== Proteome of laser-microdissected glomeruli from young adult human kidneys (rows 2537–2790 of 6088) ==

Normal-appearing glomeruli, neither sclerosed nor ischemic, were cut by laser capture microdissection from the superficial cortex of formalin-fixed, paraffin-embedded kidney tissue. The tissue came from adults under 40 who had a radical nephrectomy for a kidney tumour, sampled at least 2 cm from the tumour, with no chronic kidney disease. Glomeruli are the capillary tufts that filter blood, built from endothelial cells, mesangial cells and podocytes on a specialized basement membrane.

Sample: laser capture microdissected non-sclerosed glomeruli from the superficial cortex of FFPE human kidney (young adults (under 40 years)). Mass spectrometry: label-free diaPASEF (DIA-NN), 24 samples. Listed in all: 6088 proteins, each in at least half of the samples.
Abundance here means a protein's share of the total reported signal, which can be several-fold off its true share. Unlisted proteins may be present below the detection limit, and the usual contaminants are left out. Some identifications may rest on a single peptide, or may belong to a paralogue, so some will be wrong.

ADO [Q96SZ5]; 47 ppm
FBXO7 [Q9Y3I1]; 47 ppm
DNAJB11 [Q9UBS4]; 47 ppm
WBP2 [Q969T9]; 47 ppm
ITM2B [Q9Y287]; 47 ppm
ENAH [Q8N8S7]; 47 ppm
TMEM26 [Q6ZUK4]; 47 ppm
PI4KA [P42356]; 47 ppm
CREB1 [P16220]; 47 ppm
ALOX5AP [P20292]; 47 ppm, found in 22 of 24
GOLGA7 [Q7Z5G4]; 47 ppm
PTMA [P06454]; 47 ppm, found in 20 of 24
EXOC5 [O00471]; 47 ppm
NDRG3 [Q9UGV2]; 46 ppm
PNPLA6 [Q8IY17]; 46 ppm
EDC4 [Q6P2E9]; 46 ppm
ENO2 [P09104]; 46 ppm
GIMAP5 [Q96F15]; 46 ppm
MRC2 [Q9UBG0]; 46 ppm
HLA-E [P13747]; 46 ppm
RAD50 [Q92878]; 46 ppm
SMARCC2 [Q8TAQ2]; 46 ppm
PDCD5 [O14737]; 46 ppm
CD14 [P08571]; 46 ppm
MYLK3 [Q32MK0]; 46 ppm
DHRS1 [Q96LJ7]; 46 ppm, found in 23 of 24
SCLY [Q96I15]; 46 ppm
MAP1A [P78559]; 46 ppm
POGLUT1 [Q8NBL1]; 46 ppm
ACSL3 [O95573]; 46 ppm
TMBIM1 [Q969X1]; 46 ppm
OPTN [Q96CV9]; 46 ppm
DPM3 [Q9P2X0]; 46 ppm
NPR3 [P17342]; 46 ppm
ECPAS [Q5VYK3]; 46 ppm
CHMP5 [Q9NZZ3]; 46 ppm, found in 23 of 24
CHCHD2 [Q9Y6H1]; 46 ppm
MATN2 [O00339]; 46 ppm
RENBP [P51606]; 46 ppm
MYO18A [Q92614]; 46 ppm
CFAP20 [Q9Y6A4]; 46 ppm
MAP7D1 [Q3KQU3]; 46 ppm
DTD1 [Q8TEA8]; 46 ppm
MTX2 [O75431]; 46 ppm
TPMT [P51580]; 46 ppm
PRRC1 [Q96M27]; 46 ppm
IGLV1-40 [P01703]; 46 ppm, found in 22 of 24
CSNK1A1 [P48729]; 46 ppm
NDUFA7 [O95182]; 46 ppm
UMPS [P11172]; 45 ppm
LSM1 [O15116]; 45 ppm
GLUL [P15104]; 45 ppm
DDX19A [Q9NUU7]; 45 ppm
ZFPL1 [O95159]; 45 ppm
GCLC [P48506]; 45 ppm
RAB27A [P51159]; 45 ppm
MAGOHB [Q96A72]; 45 ppm
SRSF11 [Q05519]; 45 ppm
CDC42EP4 [Q9H3Q1]; 45 ppm
FNBP1 [Q96RU3]; 45 ppm
NOP58 [Q9Y2X3]; 45 ppm
NDUFA11 [Q86Y39]; 45 ppm
CPB2 [Q96IY4]; 45 ppm
FLYWCH2 [Q96CP2]; 45 ppm
SSR3 [Q9UNL2]; 45 ppm
GPSM1 [Q86YR5]; 45 ppm
DNAJC11 [Q9NVH1]; 45 ppm
OGDHL [Q9ULD0]; 45 ppm
PEF1 [Q9UBV8]; 45 ppm
POFUT2 [Q9Y2G5]; 45 ppm
PSMD10 [O75832]; 45 ppm
TOP2B [Q02880]; 45 ppm
GLIPR2 [Q9H4G4]; 45 ppm
COPS8 [Q99627]; 45 ppm
PTPRG [P23470]; 45 ppm
SIAE [Q9HAT2]; 45 ppm
CYTH3 [O43739]; 45 ppm
U2SURP [O15042]; 45 ppm
EEFSEC [P57772]; 45 ppm
MTPN [P58546]; 45 ppm
PAPSS1 [O43252]; 45 ppm
PLEKHF2 [Q9H8W4]; 45 ppm
ATXN2L [Q8WWM7]; 45 ppm
RAB34 [Q9BZG1]; 44 ppm
EIF2B4 [Q9UI10]; 44 ppm
NEK9 [Q8TD19]; 44 ppm
TMCO1 [Q9UM00]; 44 ppm
CLNS1A [P54105]; 44 ppm
SNW1 [Q13573]; 44 ppm
SCAMP3 [O14828]; 44 ppm
NPEPL1 [Q8NDH3]; 44 ppm
RABGGTA [Q92696]; 44 ppm
LCMT1 [Q9UIC8]; 44 ppm, found in 23 of 24
SON [P18583]; 44 ppm
GRIPAP1 [Q4V328]; 44 ppm
STX11 [O75558]; 44 ppm
MYCBP [Q99417]; 44 ppm
VAMP8 [Q9BV40]; 44 ppm
VPS51 [Q9UID3]; 44 ppm
SEMA5A [Q13591]; 44 ppm
MRPS34 [P82930]; 44 ppm
PAXX [Q9BUH6]; 44 ppm
LRRC59 [Q96AG4]; 44 ppm
MON2 [Q7Z3U7]; 44 ppm
DOCK9 [Q9BZ29]; 44 ppm
MAN2C1 [Q9NTJ4]; 44 ppm
DRG1 [Q9Y295]; 44 ppm
C11orf96 [Q7Z7L8]; 44 ppm, found in 22 of 24
SUPT4H1 [P63272]; 44 ppm
ITPR1 [Q14643]; 44 ppm
RPS6KA3 [P51812]; 44 ppm
GBF1 [Q92538]; 43 ppm
VPS16 [Q9H269]; 43 ppm
LRRFIP1 [Q32MZ4]; 43 ppm
RP2 [O75695]; 43 ppm
CPT2 [P23786]; 43 ppm
GNB4 [Q9HAV0]; 43 ppm
PGGT1B [P53609]; 43 ppm
ASPA [P45381]; 43 ppm
SAR1B [Q9Y6B6]; 43 ppm
CRAT [P43155]; 43 ppm
H2BC18 [Q5QNW6]; 43 ppm, found in 20 of 24
SEPTIN10 [Q9P0V9]; 43 ppm
ERBIN [Q96RT1]; 43 ppm
RBM10 [P98175]; 43 ppm
VIL1 [P09327]; 43 ppm
SF3B6 [Q9Y3B4]; 43 ppm
FN3KRP [Q9HA64]; 43 ppm
ATL1 [Q8WXF7]; 43 ppm
LGALS7 [P47929]; 43 ppm
SLC5A12 [Q1EHB4]; 43 ppm
EIF2B5 [Q13144]; 43 ppm
UBL5 [Q9BZL1]; 43 ppm
GAR1 [Q9NY12]; 43 ppm
FMN2 [Q9NZ56]; 43 ppm
DCTN6 [O00399]; 43 ppm
TXLNA [P40222]; 43 ppm
TRA2A [Q13595]; 43 ppm
PDE12 [Q6L8Q7]; 43 ppm
WASHC2A [Q641Q2]; 43 ppm
PKN2 [Q16513]; 43 ppm
ACSS3 [Q9H6R3]; 43 ppm
SCYL2 [Q6P3W7]; 43 ppm
CKMT1A [P12532]; 43 ppm, found in 23 of 24
RABEP1 [Q15276]; 43 ppm
DCTD [P32321]; 43 ppm
CLEC14A [Q86T13]; 43 ppm
MTMR2 [Q13614]; 43 ppm
CDK5RAP3 [Q96JB5]; 43 ppm
PMPCA [Q10713]; 43 ppm
SPRYD4 [Q8WW59]; 43 ppm
EFNB2 [P52799]; 43 ppm, found in 23 of 24
NFKB1 [P19838]; 42 ppm
DOCK5 [Q9H7D0]; 42 ppm
REEP6 [Q96HR9]; 42 ppm, found in 23 of 24
POLR2E [P19388]; 42 ppm
DFFA [O00273]; 42 ppm
ABRAXAS2 [Q15018]; 42 ppm
DNM3 [Q9UQ16]; 42 ppm, found in 23 of 24
MVD [P53602]; 42 ppm
YTHDF3 [Q7Z739]; 42 ppm
RANBP2 [P49792]; 42 ppm
ITGA7 [Q13683]; 42 ppm
SNAP29 [O95721]; 42 ppm
STAT6 [P42226]; 42 ppm
STEAP3 [Q658P3]; 42 ppm
GBA1 [P04062]; 42 ppm
CHID1 [Q9BWS9]; 42 ppm
CDKN1B [P46527]; 42 ppm
NIF3L1 [Q9GZT8]; 42 ppm
MMUT [P22033]; 42 ppm
RCC1 [P18754]; 42 ppm
HNRNPLL [Q8WVV9]; 42 ppm
TM7SF2 [O76062]; 42 ppm, found in 23 of 24
SS18 [Q15532]; 42 ppm
TRIR [Q9BQ61]; 42 ppm
NTNG1 [Q9Y2I2]; 42 ppm
EVA1B [Q9NVM1]; 42 ppm
AAK1 [Q2M2I8]; 42 ppm
ACOX2 [Q99424]; 42 ppm
SMARCA5 [O60264]; 42 ppm
FOLR1 [P15328]; 42 ppm
SARDH [Q9UL12]; 42 ppm
PPP1R2 [P41236]; 42 ppm
MAPK14 [Q16539]; 42 ppm
VPS26C [O14972]; 42 ppm
CRIM1 [Q9NZV1]; 41 ppm
SEC62 [Q99442]; 41 ppm
FNTA [P49354]; 41 ppm
TM9SF3 [Q9HD45]; 41 ppm
ITGA2B [P08514]; 41 ppm
IFI16 [Q16666]; 41 ppm
SIRT5 [Q9NXA8]; 41 ppm
RABGAP1L [Q5R372]; 41 ppm
IDH3G [P51553]; 41 ppm
TBC1D9B [Q66K14]; 41 ppm
METAP1 [P53582]; 41 ppm
SYNJ2BP [P57105]; 41 ppm
CHMP6 [Q96FZ7]; 41 ppm
BABAM2 [Q9NXR7]; 41 ppm
PCP4 [P48539]; 41 ppm
PMPCB [O75439]; 41 ppm
PPP1R18 [Q6NYC8]; 41 ppm
PTGR2 [Q8N8N7]; 41 ppm
ATAD1 [Q8NBU5]; 41 ppm
WDR37 [Q9Y2I8]; 41 ppm
CERS2 [Q96G23]; 41 ppm
DARS2 [Q6PI48]; 41 ppm
NNMT [P40261]; 41 ppm, found in 22 of 24
STAT5B [P51692]; 41 ppm
TRADD [Q15628]; 41 ppm
PLXDC2 [Q6UX71]; 41 ppm
F7 [P08709]; 41 ppm
STUB1 [Q9UNE7]; 41 ppm
PDLIM4 [P50479]; 41 ppm
GLYR1 [Q49A26]; 41 ppm
APP [P05067]; 41 ppm
PGM2L1 [Q6PCE3]; 41 ppm
SEPHS1 [P49903]; 41 ppm
OSBPL1A [Q9BXW6]; 41 ppm
HSPB6 [O14558]; 41 ppm
VIPAS39 [Q9H9C1]; 41 ppm
MRPL58 [Q14197]; 41 ppm
PPP5C [P53041]; 41 ppm
IGKV1-6 [A0A0C4DH72]; 41 ppm
IGLV8-61 [A0A075B6I0]; 41 ppm, found in 20 of 24
SEC23B [Q15437]; 41 ppm
CSTF2 [P33240]; 41 ppm
CNN1 [P51911]; 40 ppm, found in 23 of 24
MSRB3 [Q8IXL7]; 40 ppm
RARRES2 [Q99969]; 40 ppm
BORCS6 [Q96GS4]; 40 ppm
IL6ST [P40189]; 40 ppm
ZNF512 [Q96ME7]; 40 ppm
RAP2A [P10114]; 40 ppm
SMS [P52788]; 40 ppm
SKIC3 [Q6PGP7]; 40 ppm
ATP6AP1 [Q15904]; 40 ppm
UBXN4 [Q92575]; 40 ppm
DOCK7 [Q96N67]; 40 ppm
RAB33B [Q9H082]; 40 ppm
PADI4 [Q9UM07]; 40 ppm, found in 23 of 24
CTSS [P25774]; 40 ppm
STIM1 [Q13586]; 40 ppm
SEC23IP [Q9Y6Y8]; 40 ppm
ITCH [Q96J02]; 40 ppm
ATP5MK [Q96IX5]; 40 ppm, found in 23 of 24
PRPF38B [Q5VTL8]; 40 ppm, found in 23 of 24
DHX30 [Q7L2E3]; 40 ppm
DAO [P14920]; 40 ppm
BCAR1 [P56945]; 40 ppm
GIT2 [Q14161]; 40 ppm
OAS2 [P29728]; 40 ppm
EXOC1 [Q9NV70]; 40 ppm